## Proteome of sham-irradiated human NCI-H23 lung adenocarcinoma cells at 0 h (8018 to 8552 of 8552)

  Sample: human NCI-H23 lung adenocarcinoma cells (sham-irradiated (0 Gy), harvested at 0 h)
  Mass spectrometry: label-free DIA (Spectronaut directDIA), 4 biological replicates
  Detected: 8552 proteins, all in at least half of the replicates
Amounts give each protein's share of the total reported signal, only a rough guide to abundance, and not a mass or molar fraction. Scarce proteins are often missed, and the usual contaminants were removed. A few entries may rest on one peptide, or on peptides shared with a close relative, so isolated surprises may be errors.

Rank	Gene	Share (ppm)
8018	TADA2B	1.3
8019	ZBTB43	1.3
8020	NFX1	1.3
8021	MYBPC3	1.3
8022	S100A12	1.3
8023	ZNF234/ZNF224	1.3
8024	SGK1	1.3
8025	S1PR5	1.3
8026	DGKZ	1.3
8027	TPRA1	1.3
8028	MTSS2	1.3
8029	ASNSD1	1.3
8030	STK36	1.3
8031	KAT6A	1.3
8032	STRA6	1.3
8033	CRACD	1.3
8034	LRIF1	1.3
8035	BMPR1A	1.2
8036	DAB2IP	1.2
8037	EIF2AK1	1.2
8038	TEC	1.2
8039	DSC2	1.2
8040	PLCD1	1.2
8041	KDM2B	1.2
8042	C1RL	1.2
8043	SMARCA4	1.2
8044	MEGF8	1.2
8045	ICA1	1.2
8046	LRFN1	1.2
8047	MKRN1	1.2
8048	PDE3B	1.2
8049	BBS2	1.2
8050	DIPK1A	1.2
8051	SMCR8	1.2
8052	PLEKHM1	1.2
8053	DENND4A	1.2
8054	PLEKHM2	1.2
8055	SLC19A2	1.2
8056	DEPDC1	1.2
8057	ZBTB8A	1.2
8058	MAGI1	1.2
8059	SCLT1	1.2
8060	NOTCH3	1.2
8061	F3	1.2
8062	BMAL1	1.2
8063	RBCK1	1.2
8064	SH3RF2	1.2
8065	FBXO6	1.2
8066	GDPGP1	1.2
8067	NECTIN3	1.2
8068	WT1	1.2
8069	GALNT3	1.2
8070	BTBD9	1.2
8071	WDR45	1.2
8072	LRRC58	1.2
8073	MBD4	1.2
8074	RGPD5	1.2
8075	GLCCI1	1.2
8076	USP46	1.2
8077	CRCP	1.2
8078	SSX2IP	1.2
8079	ABRAXAS1	1.2
8080	MYO7B	1.2
8081	RAB3A	1.2
8082	TRPM7	1.1
8083	ESAM	1.1
8084	CD68	1.1
8085	ARHGEF28	1.1
8086	SMG6	1.1
8087	ITPRIPL2	1.1
8088	NET1	1.1
8089	SGSH	1.1
8090	RHOBTB3	1.1
8091	NPY	1.1
8092	PIGQ	1.1
8093	RELT	1.1
8094	ZNF688	1.1
8095	RCHY1	1.1
8096	FBXO45	1.1
8097	NFIL3	1.1
8098	FREM2	1.1
8099	CFAP97	1.1
8100	HDAC8	1.1
8101	ZNF391	1.1
8102	TFDP3	1.1
8103	CAMK1D	1.1
8104	NIPA2	1.1
8105	PWWP2A	1.1
8106	RAET1E	1.1
8107	GPATCH2L	1.1
8108	N4BP1	1.1
8109	TRIM6	1.1
8110	XYLB	1.1
8111	OLFM1	1.1
8112	PLEKHN1	1.1
8113	ZFP92	1.1
8114	HSD3B7	1.1
8115	CTC1	1.1
8116	ANTKMT	1.1
8117	SDHAF4	1.1
8118	CINP	1.1
8119	ZNF460	1.1
8120	SAMD9L	1.1
8121	NDUFAF8	1.1
8122	PUS3	1.1
8123	ZNF581	1.1
8124	GLS2	1
8125	CC2D2A	1
8126	SLC12A6	1
8127	TEDC1	1
8128	CYFIP2	1
8129	BMP7	1
8130	RNF19B	1
8131	USP43	1
8132	GALT	1
8133	IFNAR1	1
8134	MORN2	1
8135	NCOA1	1
8136	LZTR1	1
8137	CCDC91	1
8138	KLHL9	1
8139	MROH1	1
8140	TMEM219	1
8141	PAAT	1
8142	ITGB3	1
8143	MBD6	1
8144	LCMT2	1
8145	SYDE1	1
8146	LCOR	1
8147	TMDD1	1
8148	HTRA1	1
8149	CDC42EP2	0.99
8150	SERPINB2	0.98
8151	LXN	0.98
8152	RASGRP1	0.98
8153	KALRN	0.97
8154	CITED2	0.97
8155	TNS1	0.97
8156	SERPINE1	0.97
8157	DCAF16	0.97
8158	ABCA1	0.97
8159	HERC1	0.97
8160	SLCO2A1	0.97
8161	IRAG2	0.97
8162	IRAK3	0.96
8163	ZNF382	0.96
8164	SNAP25	0.95
8165	CBFA2T2	0.95
8166	MKNK1	0.95
8167	FBH1	0.94
8168	HIVEP2	0.94
8169	RAP1GAP2	0.94
8170	RUNX3	0.94
8171	SEPSECS	0.94
8172	ZNF3	0.94
8173	DGCR2	0.94
8174	PTGIS	0.94
8175	ULBP3	0.93
8176	DOCK10	0.93
8177	SLC2A4	0.93
8178	EVPL	0.93
8179	PRKD3	0.93
8180	ZBTB24	0.93
8181	IFIT1	0.92
8182	SWI5	0.92
8183	SAPCD2	0.92
8184	FBXL6	0.92
8185	TUBE1	0.92
8186	IFT70A	0.91
8187	TRIM44	0.91
8188	EFNB3	0.91
8189	DUSP22	0.91
8190	FBN1	0.91
8191	ZCCHC7	0.91
8192	ZNF761	0.91
8193	LTBP3	0.9
8194	TTC7B	0.9
8195	NNT	0.9
8196	ZNF608	0.9
8197	METTL4	0.9
8198	GCHFR	0.9
8199	ZRANB3	0.9
8200	SPRING1	0.89
8201	ATG2A	0.89
8202	RBL2	0.89
8203	TRPC4AP	0.89
8204	CEBPG	0.89
8205	PLEKHA8	0.89
8206	HUS1	0.88
8207	ZER1	0.88
8208	CSPG4	0.88
8209	CT83	0.88
8210	ZBED6	0.88
8211	PUDP	0.88
8212	GMCL1	0.88
8213	CES2	0.88
8214	NLK	0.87
8215	NEK4	0.87
8216	RASAL3	0.87
8217	ZNF614	0.87
8218	ADIPOR1	0.86
8219	ERICH1	0.86
8220	PLD6	0.86
8221	NACC2	0.86
8222	SLC22A4	0.86
8223	GRM5	0.86
8224	VAV1/VAV3	0.86
8225	MFSD6	0.86
8226	PHLDA3	0.85
8227	SEC14L1	0.85
8228	UVSSA	0.85
8229	SLC8B1	0.85
8230	ZNRF1	0.84
8231	ECM1	0.84
8232	TET2	0.84
8233	ACP7	0.84
8234	RAD51D	0.84
8235	NPRL3	0.83
8236	KBTBD6/KBTBD7	0.83
8237	MYH6	0.83
8238	BTBD1	0.82
8239	PCDHGA11	0.82
8240	AKTIP	0.82
8241	ZFP1	0.81
8242	ATG2B	0.81
8243	EPC1	0.81
8244	FNIP1	0.8
8245	ZNF511	0.8
8246	HLA-H	0.8
8247	TULP4	0.8
8248	ABCA2	0.8
8249	CYTH2	0.79
8250	MIER2	0.79
8251	KLHL42	0.78
8252	TSPY9	0.78
8253	FZD1	0.78
8254	CABIN1	0.77
8255	SZT2	0.77
8256	ZNF7	0.77
8257	SLC45A4	0.76
8258	NUDT2	0.76
8259	MIIP	0.76
8260	ZNF264	0.76
8261	AGTPBP1	0.76
8262	ZNF525	0.75
8263	TCEA3	0.75
8264	AASDH	0.75
8265	FNTB	0.75
8266	ASPHD2	0.75
8267	ACTRT2	0.74
8268	RNF34	0.74
8269	FIGN	0.73
8270	F2R	0.73
8271	TIMP2	0.72
8272	SRR	0.72
8273	ZNF503	0.72
8274	SLC39A9	0.72
8275	POLR3H	0.72
8276	FAM204A	0.72
8277	PIK3C2B	0.7
8278	TARBP1	0.7
8279	GPX3	0.7
8280	FOXP1	0.7
8281	MORC1	0.7
8282	NSMAF	0.7
8283	MLX	0.7
8284	TMEM14DP/TMEM14B	0.69
8285	NATD1	0.69
8286	SLC36A1	0.69
8287	COX16	0.69
8288	SH2D5	0.68
8289	POLR3GL	0.68
8290	ZDHHC8	0.67
8291	LDAF1	0.67
8292	LRRC4B	0.67
8293	DPH5	0.66
8294	ZFAT	0.66
8295	GGT3P	0.66
8296	PPP6R2	0.66
8297	EFCAB6	0.66
8298	NPHP4	0.66
8299	ZNF558	0.65
8300	TNIP2	0.65
8301	MLF1	0.65
8302	CAPRIN2	0.64
8303	PRKAA2	0.64
8304	ENTPD4	0.64
8305	ZNF784	0.64
8306	CDS1	0.64
8307	PLEKHG4	0.64
8308	EFNA4	0.63
8309	TBC1D2	0.63
8310	CPE	0.63
8311	ZXDA/ZXDB	0.63
8312	BATF3	0.62
8313	CENPP	0.62
8314	RHOBTB1/RHOBTB2	0.62
8315	DELE1	0.62
8316	ZC3H6	0.62
8317	HAND2	0.61
8318	RNF19A	0.61
8319	ITPKC	0.61
8320	RIT1	0.61
8321	NRGN	0.6
8322	MLLT11	0.6
8323	STC2	0.6
8324	A0A1W2PQ13	0.6
8325	HYLS1	0.59
8326	PABIR1	0.59
8327	ETAA1	0.59
8328	LYZ	0.59
8329	GPRC5B	0.59
8330	TTLL4	0.58
8331	MAST3	0.58
8332	FHOD3	0.58
8333	FAM89B	0.58
8334	FYN	0.58
8335	CEP120	0.58
8336	SECTM1	0.58
8337	UBXN2A	0.57
8338	LY6K	0.57
8339	ADAT2	0.57
8340	IGFBP5	0.57
8341	CDA	0.56
8342	DMWD	0.56
8343	GPANK1	0.56
8344	SNAPC3	0.56
8345	CPLX1	0.56
8346	LAMA3	0.55
8347	NEFH	0.55
8348	KIF21B	0.55
8349	PEAK1	0.55
8350	ZNF746/ZNF783/ZNF767P	0.54
8351	NAPB	0.54
8352	PLCL1	0.54
8353	MRNIP	0.54
8354	USP40	0.53
8355	PTPRN2	0.53
8356	FBXL17	0.53
8357	C1QTNF6	0.53
8358	UNC45B	0.52
8359	TXNRD3	0.52
8360	ASB7	0.51
8361	ZNF239	0.51
8362	DNAJC6	0.51
8363	AMN1	0.5
8364	ARHGEF9	0.5
8365	WIPF1	0.5
8366	F13A1	0.5
8367	BACH1	0.5
8368	PLAAT3	0.5
8369	CPA4	0.49
8370	ZNF791	0.49
8371	TRMT10A	0.48
8372	DCP2	0.47
8373	CAMKK2	0.47
8374	WNT2	0.47
8375	L3MBTL3	0.46
8376	PXDC1	0.46
8377	CENPN	0.46
8378	SLC35G1	0.46
8379	CDKN1A	0.45
8380	ZNF544	0.45
8381	TESMIN	0.45
8382	IGFALS	0.45
8383	LDHD	0.45
8384	DNAAF2	0.45
8385	CTDSPL	0.45
8386	EVC2	0.45
8387	ZFHX3	0.44
8388	PRODH	0.44
8389	LIPT1	0.44
8390	ZFAND3	0.43
8391	SLC9B2	0.43
8392	SUSD5	0.43
8393	EVL	0.43
8394	DALRD3	0.42
8395	SLC35D2	0.42
8396	STK25	0.42
8397	LILRA3	0.42
8398	ORAI2	0.42
8399	LOC127814297	0.42
8400	NDFIP2	0.42
8401	N4BP2	0.42
8402	EZH1	0.41
8403	PHACTR2	0.41
8404	SMIM11	0.41
8405	GREB1L	0.41
8406	CAMK4	0.4
8407	FTL	0.4
8408	UBE2F	0.4
8409	JAK2	0.4
8410	AREG	0.4
8411	CCDC92	0.39
8412	HERC3	0.39
8413	CCDC85C	0.39
8414	RIN3	0.38
8415	SLC4A1	0.38
8416	GSDME	0.38
8417	RPS6KA5	0.37
8418	ZNHIT1	0.37
8419	MMRN1	0.37
8420	TSPAN33	0.36
8421	FMO3	0.36
8422	VSIR	0.36
8423	RAD9A	0.36
8424	WDR90	0.36
8425	CYLD	0.35
8426	CCDC117	0.35
8427	B3GNT3	0.35
8428	EMP2	0.35
8429	JADE3	0.35
8430	CPTP	0.35
8431	CABYR	0.35
8432	ZSWIM1	0.35
8433	LGR4	0.35
8434	TRPS1	0.35
8435	SYTL2	0.34
8436	PTPN18	0.34
8437	LYST	0.34
8438	S1PR2	0.34
8439	SP4	0.33
8440	GNG7	0.33
8441	KLHL21	0.33
8442	TMEM143	0.33
8443	LYSET	0.32
8444	DLG3	0.32
8445	RNF168	0.32
8446	ACTR6	0.32
8447	TOX2	0.32
8448	L3HYPDH	0.32
8449	ENTREP3	0.32
8450	TMCO6	0.32
8451	SPTBN5	0.31
8452	KYAT1	0.31
8453	LSM10	0.31
8454	ZNF324	0.31
8455	RNLS	0.31
8456	NLGN1	0.3
8457	FBXL2	0.3
8458	ELL2	0.3
8459	KYNU	0.3
8460	SAMD8	0.3
8461	ZNF584	0.3
8462	HACE1	0.3
8463	DPYSL4	0.29
8464	ZGRF1	0.29
8465	MAP9	0.29
8466	ZNF646	0.29
8467	HEMK1	0.28
8468	CEP95	0.28
8469	ATAD3C	0.28
8470	PGK2	0.28
8471	HBP1	0.28
8472	NPY2R	0.27
8473	RNF6	0.27
8474	PMM1	0.27
8475	FAM89A	0.27
8476	TBL1X	0.27
8477	CEP152	0.27
8478	DNMT3A	0.26
8479	SLC36A4	0.26
8480	BMP1	0.25
8481	UBE2L6	0.25
8482	AKIP1	0.25
8483	USH2A	0.25
8484	XIRP1	0.24
8485	UBR1	0.24
8486	PRR36	0.24
8487	SPTA1	0.24
8488	PLXND1	0.23
8489	ASIC2	0.23
8490	ZNF276	0.23
8491	CPAP	0.23
8492	CD74	0.23
8493	CCM2L	0.22
8494	RNF130	0.22
8495	S1PR3	0.22
8496	CEP68	0.22
8497	GAL	0.21
8498	SUV39H2	0.21
8499	RAB28	0.21
8500	NR1D1	0.21
8501	TOPORS	0.2
8502	RARA	0.2
8503	CP	0.2
8504	NCOA4	0.19
8505	MXRA5	0.19
8506	NKIRAS1	0.19
8507	PJA2	0.19
8508	RNF41	0.19
8509	EEF2KMT/FAM86C1P	0.18
8510	DNAH2	0.18
8511	WDR53	0.18
8512	BBS9	0.18
8513	42	0.17
8514	AATK	0.15
8515	GLI4	0.13
8516	IFT46	0.13
8517	SATB1	0.12
8518	CDC42EP3	0.12
8519	OR13D1	0.11
8520	PTOV1	0.11
8521	ATAD2B	0.11
8522	SIRPA	0.11
8523	ZBTB48	0.11
8524	XK	0.11
8525	MT1A	0.11
8526	SFR1	0.097
8527	ZNF419	0.097
8528	ZG16B	0.094
8529	CCDC80	0.092
8530	UST	0.088
8531	PLN	0.082
8532	SLAMF9	0.079
8533	ZNF444	0.076
8534	MTSS1	0.073
8535	GAS2L2	0.07
8536	UPF3A	0.059
8537	SPARC	0.046
8538	UNC13D	0.043
8539	SREBF2	0.033
8540	FBXO39	0.017
8541	ADAMTS14	0.013
8542	DKKL1	0.0057
8543	PARP15	0.0049
8544	ANKRD33B	0.0038
8545	SRGN	0.001
8546	SEL1L3	0.00092
8547	HNF4A	0.00081
8548	AUNIP	0.00038
8549	CCDC170	0.00019
8550	RBM20	0.00014
8551	NUAK1	0.000064
8552	ZNF266	0.0000095